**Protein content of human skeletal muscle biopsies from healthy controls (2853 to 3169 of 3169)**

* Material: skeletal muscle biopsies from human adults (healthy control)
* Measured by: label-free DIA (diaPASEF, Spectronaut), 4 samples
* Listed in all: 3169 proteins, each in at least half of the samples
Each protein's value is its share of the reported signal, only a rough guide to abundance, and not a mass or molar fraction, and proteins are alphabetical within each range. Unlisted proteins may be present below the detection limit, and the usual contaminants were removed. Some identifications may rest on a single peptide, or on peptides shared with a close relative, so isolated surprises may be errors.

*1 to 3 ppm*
* AASS Alpha-aminoadipic semialdehyde synthase, mitochondrial
* ABRA Actin-binding Rho-activating protein
* ADA Adenosine deaminase
* AGPAT5 1-acyl-sn-glycerol-3-phosphate acyltransferase epsilon
* ANPEP Aminopeptidase N
* APOL3 Apolipoprotein L3
* ARAF Serine/threonine-protein kinase A-Raf
* ARG1 Arginase-1
* ARIH1 E3 ubiquitin-protein ligase ARIH1
* ARL8B ADP-ribosylation factor-like protein 8B
* ARPP19 cAMP-regulated phosphoprotein 19
* ASMTL Probable bifunctional dTTP/UTP pyrophosphatase/methyltransferase protein
* ATG4B Cysteine protease ATG4B
* ATRN Attractin
* BAX Apoptosis regulator BAX
* C2orf69 Mitochondrial protein C2orf69
* CALCOCO2 Calcium-binding and coiled-coil domain-containing protein 2
* CCDC134 Coiled-coil domain-containing protein 134
* CCNY Cyclin-Y
* CDKN2C Cyclin-dependent kinase 4 inhibitor C
* CENPV Centromere protein V
* CHORDC1 Cysteine and histidine-rich domain-containing protein 1
* CNRIP1 CB1 cannabinoid receptor-interacting protein 1
* COL5A2 Collagen alpha-2(V) chain
* COLGALT1 Procollagen galactosyltransferase 1
* CREB1 Cyclic AMP-responsive element-binding protein 1
* CRELD1 Protein disulfide isomerase CRELD1
* CYB5A Cytochrome b5
* DNPH1 5-hydroxymethyl-dUMP N-hydrolase
* DSP Desmoplakin
* DUSP13A Dual specificity protein phosphatase 13A
* DYNLL1/DYNLL2 Dynein light chain 1, cytoplasmic
* EBP 3-beta-hydroxysteroid-Delta(8),Delta(7)-isomerase
* EIF2B1 Translation initiation factor eIF2B subunit alpha
* EIF2B4 Translation initiation factor eIF2B subunit delta
* EMC3 ER membrane protein complex subunit 3
* ENAH Protein enabled homolog
* ENPP1 Ectonucleotide pyrophosphatase/phosphodiesterase family member 1
* EXOC5 Exocyst complex component 5
* FAM180B Protein FAM180B
* FAM3C Protein FAM3C
* FBXO3 F-box only protein 3
* FRMD3 FERM domain-containing protein 3
* GEMIN5 Gem-associated protein 5
* GGACT Gamma-glutamylaminecyclotransferase
* GLS Glutaminase
* GNAI1 Guanine nucleotide-binding protein G(i) subunit alpha-1
* GNG11 Guanine nucleotide-binding protein G(I)/G(S)/G(O) subunit gamma-11
* GPNMB Transmembrane glycoprotein NMB
* H3C15 Histone H3.2
* HDAC1 Histone deacetylase 1
* HDAC6 Protein deacetylase HDAC6
* HDHD3 Haloacid dehalogenase-like hydrolase domain-containing protein 3
* HEXD Hexosaminidase D
* HMGCL Hydroxymethylglutaryl-CoA lyase, mitochondrial
* IER3IP1 Immediate early response 3-interacting protein 1
* IGFALS Insulin-like growth factor-binding protein complex acid labile subunit
* IGFBP7 Insulin-like growth factor-binding protein 7
* IGLV1-51 Immunoglobulin lambda variable 1-51
* IGLV3-21 Immunoglobulin lambda variable 3-21
* IGLV8-61 Immunoglobulin lambda variable 8-61
* ISG15 Ubiquitin-like protein ISG15
* JUP Junction plakoglobin
* KBTBD12 Kelch repeat and BTB domain-containing protein 12
* KIAA1217 Sickle tail protein homolog
* KLHL21 Kelch-like protein 21
* LHPP Phospholysine phosphohistidine inorganic pyrophosphate phosphatase
* LRRC38 Leucine-rich repeat-containing protein 38
* LSMEM2 Leucine-rich single-pass membrane protein 2
* LUC7L2 Putative RNA-binding protein Luc7-like 2
* LYSMD2 LysM and putative peptidoglycan-binding domain-containing protein 2
* LYVE1 Lymphatic vessel endothelial hyaluronic acid receptor 1
* MATN2 Matrilin-2
* ME3 NADP-dependent malic enzyme, mitochondrial
* MRPL41 Large ribosomal subunit protein mL41
* MRPL48 Large ribosomal subunit protein mL48
* MRPS27 Small ribosomal subunit protein mS27
* MRRF Ribosome-recycling factor, mitochondrial
* MTIF2 Translation initiation factor IF-2, mitochondrial
* MTURN Maturin
* MVD Diphosphomevalonate decarboxylase
* MXRA7 Matrix-remodeling-associated protein 7
* MYORG Myogenesis-regulating glycosidase
* NDUFAF1 Complex I intermediate-associated protein 30, mitochondrial
* NDUFAF7 Protein arginine methyltransferase NDUFAF7, mitochondrial
* NHERF2 Na(+)/H(+) exchange regulatory cofactor NHE-RF2
* NT5DC1 5'-nucleotidase domain-containing protein 1
* NUDT12 NAD-capped RNA hydrolase NUDT12
* NUP35 Nucleoporin NUP35
* OGA Protein O-GlcNAcase
* PCOLCE Procollagen C-endopeptidase enhancer 1
* PET100 Protein PET100 homolog, mitochondrial
* PFKFB2 6-phosphofructo-2-kinase/fructose-2,6-bisphosphatase 2
* PGLYRP2 N-acetylmuramoyl-L-alanine amidase
* PKN1 Serine/threonine-protein kinase N1
* PNKD Probable thioesterase PNKD
* PODXL Podocalyxin
* PON2 Serum paraoxonase/arylesterase 2
* PPFIBP1 Liprin-beta-1
* PPP1R9B Neurabin-2
* PRKAR2B cAMP-dependent protein kinase type II-beta regulatory subunit
* PROCR Endothelial protein C receptor
* PROS1 Vitamin K-dependent protein S
* PRTN3 Myeloblastin
* PTGR3 Prostaglandin reductase 3
* PTPN23 Tyrosine-protein phosphatase non-receptor type 23
* RAB3GAP1 Rab3 GTPase-activating protein catalytic subunit
* RAB9A Ras-related protein Rab-9A
* RAE1 mRNA export factor RAE1
* RANBP2 E3 SUMO-protein ligase RanBP2
* RAP2A Ras-related protein Rap-2a
* RBM25 RNA-binding protein 25
* RCC1 Regulator of chromosome condensation
* RGS10 Regulator of G-protein signaling 10
* RHCE/RHD Blood group Rh(CE) polypeptide
* RNASET2 Ribonuclease T2
* SACS Sacsin
* SCAMP2 Secretory carrier-associated membrane protein 2
* SEH1L Nucleoporin SEH1
* SEMA3C Semaphorin-3C
* SF3B5 Splicing factor 3B subunit 5
* SLC30A9 Proton-coupled zinc antiporter SLC30A9, mitochondrial
* SMAD4 Mothers against decapentaplegic homolog 4
* SMIM11 Small integral membrane protein 11
* SMU1 WD40 repeat-containing protein SMU1
* SNRPF Small nuclear ribonucleoprotein F
* SORD Sorbitol dehydrogenase
* SPAG7 Sperm-associated antigen 7
* SRP9 Signal recognition particle 9 kDa protein
* STAMBP STAM-binding protein
* STK38L Serine/threonine-protein kinase 38-like
* SUSD2 Sushi domain-containing protein 2
* TBC1D13 TBC1 domain family member 13
* TIMM29 Mitochondrial import inner membrane translocase subunit Tim29
* TIMM8A Mitochondrial import inner membrane translocase subunit Tim8 A
* TMED1 Transmembrane emp24 domain-containing protein 1
* TPRG1L Tumor protein p63-regulated gene 1-like protein
* TRIM32 E3 ubiquitin-protein ligase TRIM32
* TRIM63 E3 ubiquitin-protein ligase TRIM63
* TTC9 Tetratricopeptide repeat protein 9A
* UBA5 Ubiquitin-like modifier-activating enzyme 5
* UBE2O (E3-independent) E2 ubiquitin-conjugating enzyme
* UBFD1 Ubiquitin domain-containing protein UBFD1
* UBLCP1 Ubiquitin-like domain-containing CTD phosphatase 1
* UBR1 E3 ubiquitin-protein ligase UBR1
* ZMPSTE24 CAAX prenyl protease 1 homolog

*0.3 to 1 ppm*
* ABCA8 ATP-binding cassette sub-family A member 8
* ABCF3 ATP-binding cassette sub-family F member 3
* ACAT2 Acetyl-CoA acetyltransferase, cytosolic
* ACOX1 Peroxisomal acyl-coenzyme A oxidase 1
* AGMAT Guanidino acid hydrolase, mitochondrial
* AGO3 Protein argonaute-3
* AGPAT1 1-acyl-sn-glycerol-3-phosphate acyltransferase alpha
* AGPS Alkyldihydroxyacetonephosphate synthase, peroxisomal
* AIDA Axin interactor, dorsalization-associated protein
* AKTIP AKT-interacting protein
* ALG5 Dolichyl-phosphate beta-glucosyltransferase
* AMZ2 Archaemetzincin-2
* AP3S1 AP-3 complex subunit sigma-1
* ARFIP1 Arfaptin-1
* ARL1 ADP-ribosylation factor-like protein 1
* ARMCX3 Armadillo repeat-containing X-linked protein 3
* ARPIN Arpin
* ASB5 Ankyrin repeat and SOCS box protein 5
* ATAD3B ATPase family AAA domain-containing protein 3B
* ATG3 Ubiquitin-like-conjugating enzyme ATG3
* C19orf25 UPF0449 protein C19orf25
* C6orf120 UPF0669 protein C6orf120
* CCDC28B Coiled-coil domain-containing protein 28B
* CERT1 Ceramide transfer protein
* CISD2 CDGSH iron-sulfur domain-containing protein 2
* CLCC1 Chloride channel CLIC-like protein 1
* CLYBL Citramalyl-CoA lyase, mitochondrial
* COA4 Cytochrome c oxidase assembly factor 4 homolog, mitochondrial
* COMTD1 Catechol O-methyltransferase domain-containing protein 1
* COPZ2 Coatomer subunit zeta-2
* CORO7-PAM16 Coronin
* CPSF7 Cleavage and polyadenylation specificity factor subunit 7
* DDI2 Protein DDI1 homolog 2
* DMTN Dematin
* DNAAF5 Dynein axonemal assembly factor 5
* DNAJB5 DnaJ homolog subfamily B member 5
* DOCK11 Dedicator of cytokinesis protein 11
* EMILIN2 EMILIN-2
* EPX Eosinophil peroxidase
* FBXO40 F-box only protein 40
* FBXO6 F-box only protein 6
* FEM1A Protein fem-1 homolog A
* GCA Grancalcin
* GCLC Glutamate--cysteine ligase catalytic subunit
* GIMAP5 GTPase IMAP family member 5
* GIMAP8 GTPase IMAP family member 8
* GIPC1 PDZ domain-containing protein GIPC1
* GIT2 ARF GTPase-activating protein GIT2
* GPN3 GPN-loop GTPase 3
* GRPEL1 GrpE protein homolog 1, mitochondrial
* H0YC42 Tumor protein D52
* H1-4 Histone H1.4
* HAX1 HCLS1-associated protein X-1
* HBE1 Hemoglobin subunit epsilon
* HIGD1A HIG1 domain family member 1A, mitochondrial
* HK2 Hexokinase-2
* HS1BP3 HCLS1-binding protein 3
* HSCB Iron-sulfur cluster co-chaperone protein HscB
* HTD2 Hydroxyacyl-thioester dehydratase type 2, mitochondrial
* IGLV9-49 Immunoglobulin lambda variable 9-49
* ITGA5 Integrin alpha-5
* ITIH3 Inter-alpha-trypsin inhibitor heavy chain H3
* LAMTOR2 Ragulator complex protein LAMTOR2
* LIMD1 LIM domain-containing protein 1
* LMF2 Lipase maturation factor 2
* LNX2 Ligand of Numb protein X 2
* LOX Protein-lysine 6-oxidase
* LTBP1 Latent-transforming growth factor beta-binding protein 1
* MACF1 Microtubule-actin cross-linking factor 1, isoforms 1/2/3/4/5
* MAGED2 Melanoma-associated antigen D2
* MAST2 Microtubule-associated serine/threonine-protein kinase 2
* MEST Mesoderm-specific transcript homolog protein
* MFF Mitochondrial fission factor
* MPP7 MAGUK p55 subfamily member 7
* MRPL14 Large ribosomal subunit protein uL14m
* MRPL28 Large ribosomal subunit protein bL28m
* MRPL30 Large ribosomal subunit protein uL30m
* MRPL37 Large ribosomal subunit protein mL37
* MRPL42 Large ribosomal subunit protein mL42
* MRPL45 Large ribosomal subunit protein mL45
* MRPL53 Large ribosomal subunit protein mL53
* MRPS17 Small ribosomal subunit protein uS17m
* MT-CO3 Cytochrome c oxidase subunit 3
* MT-ND4 NADH-ubiquinone oxidoreductase chain 4
* MTR Methionine synthase
* MTRES1 Mitochondrial transcription rescue factor 1
* MTREX Exosome RNA helicase MTR4
* MYCBP c-Myc-binding protein
* MYG1 MYG1 exonuclease
* NDRG3 Protein NDRG3
* NFIA Nuclear factor 1 A-type
* NHEJ1 Non-homologous end-joining factor 1
* NME1 Nucleoside diphosphate kinase A
* NOP56 Nucleolar protein 56
* NTAQ1 Protein N-terminal glutamine amidohydrolase
* NUDCD3 NudC domain-containing protein 3
* NUDT1 Oxidized purine nucleoside triphosphate hydrolase
* NUFIP2 FMR1-interacting protein NUFIP2
* PANX1 Pannexin-1
* PAXX Protein PAXX
* PDE12 2',5'-phosphodiesterase 12
* PDGFRB Platelet-derived growth factor receptor beta
* PEBP4 Phosphatidylethanolamine-binding protein 4
* PHGDH D-3-phosphoglycerate dehydrogenase
* PIGS GPI-anchor transamidase component PIGS
* PLCD3 1-phosphatidylinositol 4,5-bisphosphate phosphodiesterase delta-3
* PNPLA2 Patatin-like phospholipase domain-containing protein 2
* POLE3 DNA polymerase epsilon subunit 3
* POLR2C DNA-directed RNA polymerase II subunit RPB3
* POLR2J DNA-directed RNA polymerase II subunit RPB11-a
* PPP2R5C Serine/threonine-protein phosphatase 2A 56 kDa regulatory subunit gamma isoform
* PPP6R2 Serine/threonine-protein phosphatase 6 regulatory subunit 2
* PSME4 Proteasome activator complex subunit 4
* PTP4A2/PTP4A1 Protein tyrosine phosphatase type IVA 2
* PUS1 Pseudouridylate synthase 1 homolog
* PXDN Peroxidasin homolog
* RABGGTB Geranylgeranyl transferase type-2 subunit beta
* RBM4 RNA-binding protein 4
* RCAN1 Calcipressin-1
* RDH13 Retinol dehydrogenase 13
* RGN Regucalcin
* RILP Rab-interacting lysosomal protein
* RNF170 E3 ubiquitin-protein ligase RNF170
* RNF7 RING-box protein 2
* RPTOR Regulatory-associated protein of mTOR
* RYR3 Ryanodine receptor 3
* SAA4 Serum amyloid A-4 protein
* SACM1L Phosphatidylinositol-3-phosphatase SAC1
* SAP18 Histone deacetylase complex subunit SAP18
* SCOC Short coiled-coil protein
* SEL1L Protein sel-1 homolog 1
* SFXN1 Sideroflexin-1
* SMYD5 Protein-lysine N-trimethyltransferase SMYD5
* SNUPN Snurportin-1
* SNX17 Sorting nexin-17
* SNX27 Sorting nexin-27
* SPART Spartin
* SPG7 Paraplegin
* SRSF11 Serine/arginine-rich splicing factor 11
* TAMM41 Phosphatidate cytidylyltransferase, mitochondrial
* TBL2 Transducin beta-like protein 2
* TBRG4 FAST kinase domain-containing protein 4
* TCEA3 Transcription elongation factor A protein 3
* TIMM17B Mitochondrial import inner membrane translocase subunit Tim17-B
* TLE5 TLE family member 5
* TNKS1BP1 182 kDa tankyrase-1-binding protein
* TOR1AIP2 Torsin-1A-interacting protein 2, isoform IFRG15
* TRIM47 E3 ubiquitin-protein ligase TRIM47
* TUBB4A Tubulin beta-4A chain
* TXNDC9 Thioredoxin domain-containing protein 9
* UEVLD Ubiquitin-conjugating enzyme E2 variant 3
* VPS4B Vacuolar protein sorting-associated protein 4B
* ZYG11B Protein zyg-11 homolog B

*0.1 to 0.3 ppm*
* ATXN10 Ataxin-10
* CD99 CD99 antigen
* COBL Protein cordon-bleu
* ECHDC2 Enoyl-CoA hydratase domain-containing protein 2, mitochondrial
* FEZ2 Fasciculation and elongation protein zeta-2
* GYPC Glycophorin-C
* IGLV6-57 Immunoglobulin lambda variable 6-57
* MMGT1 ER membrane protein complex subunit 5
* MRPS14 Small ribosomal subunit protein uS14m
* MRPS9 Small ribosomal subunit protein uS9m
* MYLK3 Myosin light chain kinase 3
* NUB1 NEDD8 ultimate buster 1
* RANBP6 Ran-binding protein 6
* RFTN1 Raftlin
* SEC61A1 Protein transport protein Sec61 subunit alpha isoform 1
* TECRL Trans-2,3-enoyl-CoA reductase-like
* TRAPPC6B Trafficking protein particle complex subunit 6B

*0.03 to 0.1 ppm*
* EBAG9 Receptor-binding cancer antigen expressed on SiSo cells